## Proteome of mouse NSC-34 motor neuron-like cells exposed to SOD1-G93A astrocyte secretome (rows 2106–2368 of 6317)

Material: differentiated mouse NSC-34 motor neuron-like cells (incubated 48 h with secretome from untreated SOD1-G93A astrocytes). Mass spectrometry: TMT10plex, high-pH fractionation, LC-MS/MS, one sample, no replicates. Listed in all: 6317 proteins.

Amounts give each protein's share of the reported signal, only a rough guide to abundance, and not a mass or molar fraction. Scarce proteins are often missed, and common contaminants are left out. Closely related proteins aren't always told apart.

Ints2 (Integrator complex subunit 2): 0.013%; Cstf3 (Cleavage stimulation factor subunit 3): 0.013%; PHLDB1 (Pleckstrin homology-like domain family B member 1): 0.013%; Banf1 (Barrier-to-autointegration factor): 0.013%; Clip2 (CAP-Gly domain-containing linker protein 2): 0.013%; Rab3a (Ras-related protein Rab-3A): 0.013%; Qrsl1 (Glutamyl-tRNA(Gln) amidotransferase subunit A, mitochondrial): 0.013%; Uqcrq (Cytochrome b-c1 complex subunit 8): 0.013%; Sec23b (Protein transport protein Sec23B): 0.013%; PRPSAP2 (Phosphoribosyl pyrophosphate synthase-associated protein 2): 0.013%; Cdk5 (Cyclin-dependent kinase 5): 0.013%; USP33 (Ubiquitin carboxyl-terminal hydrolase 33): 0.013%; GRIP1 (Glutamate receptor-interacting protein 1): 0.013%; CLIC4 (Chloride intracellular channel protein): 0.013%; Txn (Thioredoxin): 0.013%; Rab5c (Ras-related protein Rab-5C): 0.013%; PRKAR2A (Protein kinase, cAMP dependent regulatory, type II alpha): 0.013%; WDR4 (tRNA (guanine-N(7)-)-methyltransferase non-catalytic subunit Wdr4): 0.013%; Pdhx (Pyruvate dehydrogenase protein X component, mitochondrial): 0.013%; Smpd2 (Sphingomyelin phosphodiesterase 2): 0.013%; Odr4 (Protein odr-4 homolog): 0.013%.
Pdzd8 (PDZ domain-containing protein 8): 0.013%; Vamp7 (Vesicle-associated membrane protein 7): 0.013%; Rela (Transcription factor p65): 0.013%; Rbm8a (RNA-binding protein 8A): 0.013%; Fanci (Fanconi anemia group I protein homolog): 0.013%; Alyref (THO complex subunit 4): 0.013%; Cog2 (Conserved oligomeric Golgi complex subunit 2): 0.013%; Irf2bpl (Probable E3 ubiquitin-protein ligase IRF2BPL): 0.013%; Appl1 (DCC-interacting protein 13-alpha): 0.013%; Tex10 (Testis-expressed protein 10): 0.013%; Vps52 (Vacuolar protein sorting-associated protein 52 homolog): 0.013%; Ndufa2 (NADH dehydrogenase [ubiquinone] 1 alpha subcomplex subunit 2): 0.013%; PAIP1 (Polyadenylate-binding protein-interacting protein 1): 0.013%; Tbcel (Tubulin-specific chaperone cofactor E-like protein): 0.013%; Slc7a5 (Large neutral amino acids transporter small subunit 1): 0.013%; Hcfc2 (Host cell factor 2): 0.013%; AHI1 (Jouberin): 0.013%; Mrps26 (Small ribosomal subunit protein mS26): 0.013%; Gcat (2-amino-3-ketobutyrate coenzyme A ligase, mitochondrial): 0.013%; Pkn1 (Serine/threonine-protein kinase N1): 0.013%; KIF3A (Kinesin-like protein): 0.013%.
Tmem33 (Transmembrane protein 33): 0.013%; AIFM1 (Apoptosis-inducing factor 1, mitochondrial): 0.013%; Znhit6 (Box C/D snoRNA protein 1): 0.013%; Ap1b1 (AP-1 complex subunit beta-1): 0.013%; Nup37 (Nucleoporin Nup37): 0.013%; Tmed10 (Transmembrane emp24 domain-containing protein 10): 0.013%; Setd7 (Histone-lysine N-methyltransferase SETD7): 0.013%; Mical1 ([F-actin]-monooxygenase MICAL1): 0.013%; Grwd1 (Glutamate-rich WD repeat-containing protein 1): 0.013%; Pde4dip (Myomegalin): 0.013%; Pspc1 (Paraspeckle component 1): 0.013%; FAM91A1 (DNA segment, Chr 15, ERATO Doi 621, expressed, isoform CRA_a): 0.013%; WDR81 (WD repeat-containing protein 81): 0.013%; UFC1 (Ubiquitin-fold modifier conjugating enzyme 1, isoform CRA_c): 0.013%; Letmd1 (LETM1 domain-containing protein 1): 0.013%; LCMT1 (Protein Lcmt1): 0.013%; Uchl3 (Ubiquitin carboxyl-terminal hydrolase isozyme L3): 0.013%; Dlg1 (Disks large homolog 1): 0.013%; Snf8 (Vacuolar-sorting protein SNF8): 0.013%; TRAPPC13 (Trafficking protein particle complex subunit 13): 0.013%; Tbl1xr1 (F-box-like/WD repeat-containing protein TBL1XR1): 0.013%.
Eefsec (Selenocysteine-specific elongation factor): 0.013%; Ube2q1 (Ubiquitin-conjugating enzyme E2 Q1): 0.013%; Atg16l1 (Autophagy-related protein 16-1): 0.013%; Pno1 (RNA-binding protein PNO1): 0.013%; ATAD2 (ATPase family AAA domain-containing protein 2): 0.013%; Ctnna1 (Catenin alpha-1): 0.013%; Ccnd1 (G1/S-specific cyclin-D1): 0.013%; H1-2 (Histone H1.2): 0.013%; PKN2 (Serine/threonine-protein kinase N2): 0.013%; RCC1 (Rcc1 protein): 0.013%; Prkg1 (cGMP-dependent protein kinase 1): 0.013%; LIMCH1 (LIM and calponin homology domains-containing protein 1): 0.013%; CIT (Citron Rho-interacting kinase): 0.013%; VPS16 (Vacuolar protein sorting 16 (Yeast)): 0.013%; STK39 (STE20/SPS1-related proline-alanine-rich protein kinase): 0.013%; PAK1 (Serine/threonine-protein kinase PAK 1): 0.013%; Ube2v2 (Ubiquitin-conjugating enzyme E2 variant 2): 0.013%; Tsc2 (Tuberin): 0.013%; SCYL2 (SCY1-like protein 2): 0.013%; SSR4 (Signal sequence receptor, delta, isoform CRA_b): 0.013%; ENAH (Protein enabled homolog): 0.013%.
Utp3 (Something about silencing protein 10): 0.013%; Cfl2 (Cofilin-2): 0.012%; NDUFV3 (NADH dehydrogenase [ubiquinone] flavoprotein 3, mitochondrial): 0.012%; MTA1 (Metastasis-associated protein MTA1): 0.012%; Tmx4 (Thioredoxin domain containing 13): 0.012%; NABP2 (SOSS complex subunit B1): 0.012%; Rhot1 (Mitochondrial Rho GTPase 1): 0.012%; Fer (Tyrosine-protein kinase Fer): 0.012%; CLNS1A (Chloride channel, nucleotide-sensitive, 1A): 0.012%; Coq6 (Ubiquinone biosynthesis monooxygenase COQ6, mitochondrial): 0.012%; AKR1A1 (Alcohol dehydrogenase): 0.012%; ZMYND8 (Protein Zmynd8): 0.012%; Cog8 (Conserved oligomeric Golgi complex subunit 8): 0.012%; GFM2 (Ribosome-releasing factor 2, mitochondrial): 0.012%; Rai14 (Ankycorbin): 0.012%; Mrpl45 (Large ribosomal subunit protein mL45): 0.012%; Ttk (Dual specificity protein kinase TTK): 0.012%; EIF4E2 (Eukaryotic translation initiation factor 4E type 2): 0.012%; Ndufc2 (NADH dehydrogenase [ubiquinone] 1 subunit C2): 0.012%; Mccc1 (Methylcrotonoyl-CoA carboxylase subunit alpha, mitochondrial): 0.012%; Xpr1 (Solute carrier family 53 member 1): 0.012%.
Sqstm1 (Sequestosome-1): 0.012%; ATP9B (Phospholipid-transporting ATPase): 0.012%; Foxk1 (Forkhead box protein K1): 0.012%; MARK2 (Serine/threonine-protein kinase MARK2): 0.012%; Snx9 (Sorting nexin-9): 0.012%; EIF2S3X (Eukaryotic translation initiation factor 2 subunit 3, X-linked): 0.012%; Cdkn2aip (CDKN2A-interacting protein): 0.012%; Dgke (Diacylglycerol kinase epsilon): 0.012%; Sez6l2 (Seizure 6-like protein 2): 0.012%; Ppme1 (Protein phosphatase methylesterase 1): 0.012%; Ethe1 (Persulfide dioxygenase ETHE1, mitochondrial): 0.012%; ARHGAP35 (Glucocorticoid receptor DNA binding factor 1): 0.012%; Isyna1 (Inositol-3-phosphate synthase 1): 0.012%; EMC2 (ER membrane protein complex subunit 2): 0.012%; ASAH1 (Acid ceramidase): 0.012%; Dock1 (Dedicator of cytokinesis protein 1): 0.012%; Atg5 (Autophagy protein 5): 0.012%; Rufy1 (RUN and FYVE domain-containing protein 1): 0.012%; Wdr37 (WD repeat-containing protein 37): 0.012%; COX7A2L (Cytochrome c oxidase subunit 7A-related protein, mitochondrial): 0.012%; Tbl2 (Transducin beta-like protein 2): 0.012%.
KRI1 (Protein KRI1 homolog): 0.012%; Surf6 (Surfeit locus protein 6): 0.012%; EHMT1 (Histone-lysine N-methyltransferase EHMT1): 0.012%; CHTOP (Chromatin target of PRMT1 protein): 0.012%; Fhod1 (FH1/FH2 domain-containing protein 1): 0.012%; Gys1 (Glycogen [starch] synthase, muscle): 0.012%; Hmgcl (Hydroxymethylglutaryl-CoA lyase, mitochondrial): 0.012%; Lsm7 (U6 snRNA-associated Sm-like protein LSm7): 0.012%; Cltb (Clathrin light chain B): 0.012%; SNW1 (SNW domain-containing protein 1): 0.012%; Ptk2 (Focal adhesion kinase 1): 0.012%; Rbbp4 (Histone-binding protein RBBP4): 0.012%; SLC30A9 (Zinc transporter 9): 0.012%; Snrpa1 (U2 small nuclear ribonucleoprotein A'): 0.012%; POLR3A (DNA-directed RNA polymerase subunit): 0.012%; Smpdl3b (Acid sphingomyelinase-like phosphodiesterase 3b): 0.012%; Q91V76 (Ester hydrolase C11orf54 homolog): 0.012%; EMC10 (ER membrane protein complex subunit 10): 0.012%; Mapk3 (Mitogen-activated protein kinase 3): 0.012%; TRA2B (Transformer-2 protein homolog beta): 0.012%; Sri (Sorcin): 0.012%.
Eif2ak2 (Interferon-induced, double-stranded RNA-activated protein kinase): 0.012%; Elavl4 (ELAV-like protein 4): 0.012%; PPFIBP1 (Liprin-beta-1): 0.012%; Odc1 (Ornithine decarboxylase): 0.012%; Ldah (Lipid droplet-associated hydrolase): 0.012%; Mcu (Calcium uniporter protein, mitochondrial): 0.012%; Agpat5 (1-acyl-sn-glycerol-3-phosphate acyltransferase epsilon): 0.012%; Bbs9 (Protein PTHB1): 0.012%; CRIP2 (Crip2 protein): 0.012%; Ahsa2 (Activator of 90 kDa heat shock protein ATPase homolog 2): 0.012%; Lgals3bp (Galectin-3-binding protein): 0.012%; Znf512 (Zinc finger protein 512): 0.012%; Thoc7 (THO complex subunit 7 homolog): 0.012%; NDUFS4 (NADH dehydrogenase [ubiquinone] iron-sulfur protein 4, mitochondrial): 0.012%; Nars2 (Asparaginyl-tRNA synthetase): 0.012%; Aldh4a1 (Delta-1-pyrroline-5-carboxylate dehydrogenase, mitochondrial): 0.012%; Syap1 (Synapse-associated protein 1): 0.012%; RRP8 (Ribosomal RNA-processing protein 8): 0.012%; NDUFA12 (MCG11204, isoform CRA_b): 0.012%; PSME1 (Proteasome activator complex subunit 1): 0.012%; SBNO1 (Protein strawberry notch homolog 1): 0.012%.
Utp11 (Probable U3 small nucleolar RNA-associated protein 11): 0.012%; Bckdhb (2-oxoisovalerate dehydrogenase subunit beta, mitochondrial): 0.012%; TOP3A (DNA topoisomerase): 0.012%; Bicd2 (Protein bicaudal D homolog 2): 0.012%; Gtf2e1 (General transcription factor IIE subunit 1): 0.012%; Wdr6 (tRNA (34-2'-O)-methyltransferase regulator WDR6): 0.012%; HERC1 (Protein Herc1): 0.012%; Atp6v1f (V-type proton ATPase subunit F): 0.012%; Scp2 (Sterol carrier protein 2): 0.012%; Nptn (Neuroplastin): 0.012%; EML2 (Echinoderm microtubule-associated protein-like 2): 0.012%; Atg7 (Ubiquitin-like modifier-activating enzyme ATG7): 0.012%; Atrnl1 (Attractin-like protein 1): 0.012%; Nherf1 (Na(+)/H(+) exchange regulatory cofactor NHE-RF1): 0.012%; CSNK1A1 (Casein kinase I isoform alpha): 0.012%; Pnn (Pinin): 0.012%; Cnrip1 (CB1 cannabinoid receptor-interacting protein 1): 0.012%; Parp3 (Protein mono-ADP-ribosyltransferase PARP3): 0.012%; ALAS1 (5-aminolevulinate synthase): 0.012%; Exosc1 (Exosome complex component CSL4): 0.012%; H3f3a (Histone H3): 0.012%.
Elmo2 (Engulfment and cell motility protein 2): 0.012%; Mfn1 (Mitofusin-1): 0.012%; Kpna6 (Importin subunit alpha-7): 0.012%; Rbbp6 (E3 ubiquitin-protein ligase RBBP6): 0.012%; Stat6 (Signal transducer and transcription activator 6): 0.012%; Clpp (ATP-dependent Clp protease proteolytic subunit, mitochondrial): 0.012%; Rmnd5a (E3 ubiquitin-protein ligase RMND5A): 0.012%; Abca1 (Phospholipid-transporting ATPase ABCA1): 0.012%; Gstm2 (Glutathione S-transferase Mu 2): 0.012%; Papss1 (Bifunctional 3'-phosphoadenosine 5'-phosphosulfate synthase 1): 0.012%; Smad2 (Mothers against decapentaplegic homolog 2): 0.012%; Btf3 (Transcription factor BTF3): 0.012%; Mtpn (Myotrophin): 0.012%; Paf1 (RNA polymerase II-associated factor 1 homolog): 0.012%; Dhrs7 (Dehydrogenase/reductase SDR family member 7): 0.012%; Hnrnpul1 (Heterogeneous nuclear ribonucleoprotein U-like protein 1): 0.012%; Hspa12a (Heat shock 70 kDa protein 12A): 0.012%; Rictor (Rapamycin-insensitive companion of mTOR): 0.012%; Tmem43 (Transmembrane protein 43): 0.012%; Rps29 (Small ribosomal subunit protein uS14): 0.012%; PFDN4 (Prefoldin subunit 4): 0.012%.
Rab6a (Ras-related protein Rab-6A): 0.012%; Rps27a (Ubiquitin-ribosomal protein eS31 fusion protein): 0.012%; Mtif2 (Translation initiation factor IF-2, mitochondrial): 0.012%; Mrps7 (Small ribosomal subunit protein uS7m): 0.012%; Polr3b (DNA-directed RNA polymerase III subunit RPC2): 0.012%; ARFGAP3 (ADP-ribosylation factor GTPase-activating protein 3): 0.012%; MRPL2 (39S ribosomal protein L2, mitochondrial): 0.012%; Pygl (Glycogen phosphorylase, liver form): 0.012%; Rps17 (Small ribosomal subunit protein eS17): 0.012%; MAD2L1 (MAD2 mitotic arrest deficient-like 1 (Yeast)): 0.012%; Aip (AH receptor-interacting protein): 0.012%; Mrpl22 (Large ribosomal subunit protein uL22m): 0.012%; Tefm (Transcription elongation factor, mitochondrial): 0.012%; Stx1a (Syntaxin-1A): 0.012%; Timm23 (Mitochondrial import inner membrane translocase subunit TIM23): 0.012%; INTS3 (Integrator complex subunit 3): 0.012%; Senp3 (Sentrin-specific protease 3): 0.012%; SPECC1 (Cytospin-B): 0.012%; ABCB1B (ATP-binding cassette, sub-family B (MDR/TAP), member 1B): 0.012%; Las1l (Ribosomal biogenesis protein LAS1L): 0.012%; CMPK1 (UMP-CMP kinase): 0.011%.
RHEB (GTP-binding protein Rheb): 0.011%; Dock11 (Dedicator of cytokinesis protein 11): 0.011%; SRPK2 (SRSF protein kinase 2): 0.011%; GRHPR (Glyoxylate reductase/hydroxypyruvate reductase): 0.011%; Hdgfl3 (Hepatoma-derived growth factor-related protein 3): 0.011%; PLCG1 (Phosphoinositide phospholipase C): 0.011%; Get4 (Golgi to ER traffic protein 4 homolog): 0.011%; SNTB2 (Beta-2-syntrophin): 0.011%; FNBP1L (Formin-binding protein 1-like): 0.011%; NT5DC2 (5'-nucleotidase domain containing 2): 0.011%; Wls (Protein wntless homolog): 0.011%; EPB41L1 (Band 4.1-like protein 1): 0.011%; Stim1 (Stromal interaction molecule 1): 0.011%; Slc12a7 (Solute carrier family 12 member 7): 0.011%; Exosc9 (Exosome complex component RRP45): 0.011%; ZFP62 (Zinc finger protein 62): 0.011%; Rad21 (Double-strand-break repair protein rad21 homolog): 0.011%; Ube2h (Ubiquitin-conjugating enzyme E2 H): 0.011%; Mecr (Enoyl-[acyl-carrier-protein] reductase, mitochondrial): 0.011%; Ptpn9 (Tyrosine-protein phosphatase non-receptor type 9): 0.011%; Sord (Sorbitol dehydrogenase): 0.011%.
Galns (N-acetylgalactosamine-6-sulfatase): 0.011%; Ptpn12 (Tyrosine-protein phosphatase non-receptor type 12): 0.011%; MADD (MAP kinase-activating death domain protein): 0.011%; Ccnt1 (Cyclin-T1): 0.011%; SQRDL (Sulfide:quinone oxidoreductase, mitochondrial): 0.011%; Imp4 (U3 small nucleolar ribonucleoprotein protein IMP4): 0.011%; Emd (Emerin): 0.011%; Aldoc (Fructose-bisphosphate aldolase C): 0.011%; ASAP2 (Arf-GAP with SH3 domain, ANK repeat and PH domain-containing protein 2): 0.011%; Golga3 (Golgin subfamily A member 3): 0.011%; Ercc2 (General transcription and DNA repair factor IIH helicase subunit XPD): 0.011%.